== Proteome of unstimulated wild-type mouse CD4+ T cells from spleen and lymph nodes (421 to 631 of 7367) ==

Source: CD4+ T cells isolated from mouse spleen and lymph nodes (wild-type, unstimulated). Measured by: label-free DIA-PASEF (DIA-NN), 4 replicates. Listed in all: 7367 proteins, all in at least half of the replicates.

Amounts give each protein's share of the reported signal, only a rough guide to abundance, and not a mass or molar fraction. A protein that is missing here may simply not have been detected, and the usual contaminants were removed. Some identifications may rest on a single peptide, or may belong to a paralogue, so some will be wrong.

rank	symbol	protein	abundance (%)
421	Wipf1	WAS/WASL-interacting protein family member 1	0.047
422	Numa1	Nuclear mitotic apparatus protein 1	0.047
423	Dock2	Dedicator of cytokinesis protein 2	0.047
424	Srrm2	Serine/arginine repetitive matrix protein 2	0.047
425	Atp5po	ATP synthase peripheral stalk subunit OSCP, mitochondrial	0.047
426	Bcap31	B-cell receptor-associated protein 31	0.047
427	Itgb2	Integrin beta-2	0.047
428	Gna13	Guanine nucleotide-binding protein subunit alpha-13	0.047
429	Ppbp	Chemokine subfamily B Cys-X-Cys	0.047
430	Nsfl1c	NSFL1 cofactor p47	0.047
431	Rtcb	RNA-splicing ligase RtcB homolog	0.047
432	Nup93	Nuclear pore complex protein Nup93	0.047
433	Cd3e	T-cell surface glycoprotein CD3 epsilon chain	0.046
434	Ssrp1	FACT complex subunit SSRP1	0.046
435	Hspa4	Heat shock 70 kDa protein 4	0.046
436	P4hb	Protein disulfide-isomerase	0.046
437	Rpl35a	Large ribosomal subunit protein eL33	0.046
438	Etfa	Electron transfer flavoprotein subunit alpha, mitochondrial	0.046
439	Sun2	SUN domain-containing protein 2	0.046
440	Adh5	Alcohol dehydrogenase class-3	0.046
441	Rbbp7	Histone-binding protein RBBP7	0.046
442	Fermt3	Fermitin family homolog 3	0.046
443	Snw1	SNW domain-containing protein 1	0.046
444	Rps17	Small ribosomal subunit protein eS17	0.046
445	Ppp1ca	Serine/threonine-protein phosphatase PP1-alpha catalytic subunit	0.046
446	Pak2	Serine/threonine-protein kinase PAK 2	0.046
447	Mthfd1	C-1-tetrahydrofolate synthase, cytoplasmic	0.045
448	Hk1	Hexokinase-1	0.045
449	Pgam1	Phosphoglycerate mutase 1	0.045
450	Nap1l4	Nucleosome assembly protein 1-like 4	0.045
451	Acat1	Acetyl-CoA acetyltransferase, mitochondrial	0.045
452	Vdac1	Non-selective voltage-gated ion channel VDAC1	0.045
453	Rps15a	Small ribosomal subunit protein uS8	0.045
454	Cltc	Clathrin heavy chain 1	0.045
455	Snrnp200	U5 small nuclear ribonucleoprotein 200 kDa helicase	0.045
456	Pcna	Proliferating cell nuclear antigen	0.045
457	Dars1	Aspartate--tRNA ligase, cytoplasmic	0.045
458	Ccdc71	Coiled-coil domain-containing protein 71	0.045
459	Col4a2	Collagen alpha-2(IV) chain	0.045
460	Atp5pd	ATP synthase peripheral stalk subunit d, mitochondrial	0.045
461	Atp5f1e	ATP synthase F(1) complex subunit epsilon, mitochondrial	0.045
462	Acp1	Low molecular weight phosphotyrosine protein phosphatase	0.045
463	Tnpo1	Transportin-1	0.045
464	Cyb5a	Cytochrome b5	0.045
465	Fkbp3	Peptidyl-prolyl cis-trans isomerase FKBP3	0.044
466	Eif2s1	Eukaryotic translation initiation factor 2 subunit 1	0.044
467	Ddx17	Probable ATP-dependent RNA helicase DDX17	0.044
468	Psmb1	Proteasome subunit beta type-1	0.044
469	Idh2	Isocitrate dehydrogenase [NADP], mitochondrial	0.044
470	Mta2	Metastasis-associated protein MTA2	0.044
471	Kbtbd11	Kelch repeat and BTB domain-containing protein 11	0.044
472	Smarca5	SWI/SNF-related matrix-associated actin-dependent regulator of chromatin subfamily A member 5	0.044
473	Pabpc1	Polyadenylate-binding protein 1	0.044
474	Ngp	Neutrophilic granule protein	0.044
475	Hadh	Hydroxyacyl-coenzyme A dehydrogenase, mitochondrial	0.043
476	Eif3a	Eukaryotic translation initiation factor 3 subunit A	0.043
477	Chmp1b1	Charged multivesicular body protein 1B1	0.043
478	Esyt1	Extended synaptotagmin-1	0.043
479	Rbm8a	RNA-binding protein 8A	0.043
480	Aip	AH receptor-interacting protein	0.043
481	Adsl	Adenylosuccinate lyase	0.043
482	Rpl32	Large ribosomal subunit protein eL32	0.043
483	Rab7a	Ras-related protein Rab-7a	0.043
484	Eif6	Eukaryotic translation initiation factor 6	0.042
485	Pspc1	Paraspeckle component 1	0.042
486	Atp1a1	Sodium/potassium-transporting ATPase subunit alpha-1	0.042
487	Dnajc8	DnaJ homolog subfamily C member 8	0.042
488	Psma6	Proteasome subunit alpha type-6	0.042
489	Cct2	T-complex protein 1 subunit beta	0.042
490	Ywhag	14-3-3 protein gamma	0.042
491	Srsf4	Serine/arginine-rich splicing factor 4	0.042
492	Vars1	Valine--tRNA ligase	0.042
493	Tcf7	Transcription factor 7	0.042
494	Cyrib	CYFIP-related Rac1 interactor B	0.042
495	Ikzf1	DNA-binding protein Ikaros	0.042
496	Cnbp	Cellular nucleic acid-binding protein	0.041
497	Ddx3x	ATP-dependent RNA helicase DDX3X	0.041
498	Elavl1	ELAV-like protein 1	0.041
499	Fn1	Fibronectin	0.041
500	Rps10	Small ribosomal subunit protein eS10	0.041
501	Ppp2r1a	Serine/threonine-protein phosphatase 2A 65 kDa regulatory subunit A alpha isoform	0.041
502	Ube2i	SUMO-conjugating enzyme UBC9	0.041
503	Srsf2	Serine/arginine-rich splicing factor 2	0.041
504	Sf3b3	Splicing factor 3B subunit 3	0.041
505	Myo1g	Unconventional myosin-Ig	0.041
506	Tmed10	Transmembrane emp24 domain-containing protein 10	0.041
507	Tap2	Antigen peptide transporter 2	0.041
508	Ddost	Dolichyl-diphosphooligosaccharide--protein glycosyltransferase 48 kDa subunit	0.041
509	Dnajc9	DnaJ homolog subfamily C member 9	0.041
510	Ndufs1	NADH-ubiquinone oxidoreductase 75 kDa subunit, mitochondrial	0.041
511	Rps29	Small ribosomal subunit protein uS14	0.041
512	Ruvbl2	RuvB-like 2	0.04
513	Calu	Calumenin	0.04
514	Raver1	Ribonucleoprotein PTB-binding 1	0.04
515	Atp5c1	ATP synthase subunit gamma	0.04
516	Anxa2	Annexin A2	0.04
517	Me2	NAD-dependent malic enzyme, mitochondrial	0.04
518	Prdx4	Peroxiredoxin-4	0.04
519	Iqgap1	Ras GTPase-activating-like protein IQGAP1	0.04
520	Ranbp1	Ran-specific GTPase-activating protein	0.04
521	Rps27	Small ribosomal subunit protein eS27	0.04
522	Tubb5	Tubulin beta-5 chain	0.04
523	Acadl	Long-chain specific acyl-CoA dehydrogenase, mitochondrial	0.039
524	Khdrbs1	KH domain-containing, RNA-binding, signal transduction-associated protein 1	0.039
525	Eif4a3	Eukaryotic initiation factor 4A-III	0.039
526	Hyou1	Hypoxia up-regulated protein 1	0.039
527	Tmod3	Tropomodulin-3	0.039
528	Col1a2	Collagen alpha-2(I) chain	0.039
529	Nutf2	Nuclear transport factor 2	0.039
530	Dpysl2	Dihydropyrimidinase-related protein 2	0.039
531	Lypla2	Acyl-protein thioesterase 2	0.039
532	Dld	Dihydrolipoyl dehydrogenase, mitochondrial	0.038
533	Hck	Tyrosine-protein kinase HCK	0.038
534	Tor1aip1	Torsin-1A-interacting protein 1	0.038
535	Grb2	Growth factor receptor-bound protein 2	0.038
536	Syncrip	Heterogeneous nuclear ribonucleoprotein Q	0.038
537	Pip4k2a	Phosphatidylinositol 5-phosphate 4-kinase type-2 alpha	0.038
538	Idh3b	Isocitrate dehydrogenase	0.038
539	Snd1	Staphylococcal nuclease domain-containing protein 1	0.038
540	G3bp1	Ras GTPase-activating protein-binding protein 1	0.038
541	Nup153	Nuclear pore complex protein Nup153	0.038
542	Tmem43	Transmembrane protein 43	0.038
543	Npc2	NPC intracellular cholesterol transporter 2	0.038
544	Sf1	Splicing factor 1	0.038
545	Eef1b	Elongation factor 1-beta	0.038
546	Apool	MICOS complex subunit Mic27	0.038
547	Stat5a	Signal transducer and activator of transcription 5A	0.038
548	Creb1	Cyclic AMP-responsive element-binding protein 1	0.038
549	Shmt2	Serine hydroxymethyltransferase, mitochondrial	0.037
550	Tap1	Antigen peptide transporter 1	0.037
551	Smarcd2	SWI/SNF-related matrix-associated actin-dependent regulator of chromatin subfamily D member 2	0.037
552	Eef1d	Elongation factor 1-delta	0.037
553	Lsm6	U6 snRNA-associated Sm-like protein LSm6	0.037
554	Mecp2	Methyl-CpG-binding protein 2	0.037
555	QNG1	Queuosine 5'-phosphate N-glycosylase/hydrolase	0.037
556	Zyx	Zyxin	0.037
557	Hcfc1	Host cell factor 1	0.037
558	Mtco2	Cytochrome c oxidase subunit 2	0.037
559	Cd3g	T-cell surface glycoprotein CD3 gamma chain	0.037
560	Sp110	Sp110 nuclear body protein	0.037
561	Pdia6	Protein disulfide-isomerase A6	0.037
562	Bcat2	Branched-chain-amino-acid aminotransferase, mitochondrial	0.037
563	Smc1a	Structural maintenance of chromosomes protein 1A	0.037
564	Top1	DNA topoisomerase 1	0.037
565	Sptan1	Spectrin alpha chain, non-erythrocytic 1	0.037
566	Ppm1g	Protein phosphatase 1G	0.037
567	Psmb8	Proteasome subunit beta type-8	0.036
568	Cox6c	Cytochrome c oxidase subunit 6C	0.036
569	Copa	Coatomer subunit alpha	0.036
570	Gnb2	Guanine nucleotide-binding protein G(I)/G(S)/G(T) subunit beta-2	0.036
571	Cct4	T-complex protein 1 subunit delta	0.036
572	Vav1	Proto-oncogene vav	0.036
573	Acin1	Apoptotic chromatin condensation inducer in the nucleus	0.036
574	Aldh2	Aldehyde dehydrogenase, mitochondrial	0.036
575	Scp2	Sterol carrier protein 2	0.036
576	Npm3	Nucleoplasmin-3	0.036
577	Atp5me	ATP synthase F(0) complex subunit e, mitochondrial	0.036
578	Psmd11	26S proteasome non-ATPase regulatory subunit 11	0.036
579	Was	Actin nucleation-promoting factor WAS	0.036
580	Etfb	Electron transfer flavoprotein subunit beta	0.036
581	Hnrnpul1	Heterogeneous nuclear ribonucleoprotein U-like protein 1	0.036
582	Lcp2	Lymphocyte cytosolic protein 2	0.036
583	Fmnl1	Formin-like protein 1	0.036
584	Ilf3	Interleukin enhancer-binding factor 3	0.035
585	Ube2m	NEDD8-conjugating enzyme Ubc12	0.035
586	Cyfip2	Cytoplasmic FMR1-interacting protein 2	0.035
587	Pafah1b1	Platelet-activating factor acetylhydrolase IB subunit beta	0.035
588	H2ac20/Hist2h2aa1	Histone H2A type 2-C	0.035
589	Supt5h	Transcription elongation factor SPT5	0.035
590	Sf3b1	Splicing factor 3B subunit 1	0.035
591	Polr2f	DNA-directed RNA polymerases I, II, and III subunit RPABC2	0.035
592	Pml	Protein PML	0.035
593	Rac1	Ras-related C3 botulinum toxin substrate 1	0.035
594	Suclg1	Succinate--CoA ligase [ADP/GDP-forming] subunit alpha, mitochondrial	0.035
595	Psmb6	Proteasome subunit beta type-6	0.034
596	Col6a1	Collagen alpha-1(VI) chain	0.034
597	Gnai3	Guanine nucleotide-binding protein G(i) subunit alpha-3	0.034
598	Hnrnpdl	Heterogeneous nuclear ribonucleoprotein D-like	0.034
599	Cmas	N-acylneuraminate cytidylyltransferase	0.034
600	Eif2s2	Eukaryotic translation initiation factor 2 subunit 2	0.034
601	Mlec	Malectin	0.034
602	Uba2	SUMO-activating enzyme subunit 2	0.034
603	Dnaja1	DnaJ homolog subfamily A member 1	0.034
604	Actl6a	Actin-like protein 6A	0.034
605	Dpp3	Dipeptidyl peptidase 3	0.034
606	Rsl1d1	Ribosomal L1 domain-containing protein 1	0.034
607	Lypla1	Acyl-protein thioesterase 1	0.034
608	Eloc	Elongin-C	0.034
609	Eif4h	Eukaryotic translation initiation factor 4H	0.034
610	Fgb	Fibrinogen beta chain	0.034
611	Ubash3a	Ubiquitin-associated and SH3 domain-containing protein A	0.034
612	Pcnp	PEST proteolytic signal-containing nuclear protein	0.034
613	Ca1	Carbonic anhydrase 1	0.034
614	Akr1a1	Aldo-keto reductase family 1 member A1	0.034
615	Ak2	Adenylate kinase 2, mitochondrial	0.034
616	Impdh2	Inosine-5'-monophosphate dehydrogenase 2	0.033
617	Mndal	Myeloid cell nuclear differentiation antigen-like protein	0.033
618	Isg15	Ubiquitin-like protein ISG15	0.033
619	Rps6ka3	Ribosomal protein S6 kinase alpha-3	0.033
620	Mapre1	Microtubule-associated protein RP/EB family member 1	0.033
621	Col6a3	Collagen, type VI, alpha 3	0.033
622	Sec61a1	Protein transport protein Sec61 subunit alpha isoform 1	0.033
623	Eif3b	Eukaryotic translation initiation factor 3 subunit B	0.033
624	Psma5	Proteasome subunit alpha type-5	0.033
625	Sec61b	Protein transport protein Sec61 subunit beta	0.033
626	Ganab	Neutral alpha-glucosidase AB	0.033
627	Pgm2	Phosphopentomutase	0.033
628	Gtpbp4	GTP-binding protein 4	0.032
629	Ptma	Prothymosin alpha	0.032
630	Tfam	Transcription factor A, mitochondrial	0.032
631	Psmd3	26S proteasome non-ATPase regulatory subunit 3	0.032